# glucan endo-1,3-beta-D-glucosidase (LOC107934395), Gossypium hirsutum

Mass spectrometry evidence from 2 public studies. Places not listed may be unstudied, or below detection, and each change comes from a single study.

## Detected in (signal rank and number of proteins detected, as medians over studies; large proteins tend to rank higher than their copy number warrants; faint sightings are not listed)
mature pollen | rank 61 of 4400 (1 study)
pollen | rank 160 of 810 (1 study)
pollen, binucleate microspore stage | rank 380 of 4500 (1 study)
anther | rank 1500 of 3100 (1 study)
pollen, uninucleate microspore stage | rank 2300 of 4400 (1 study)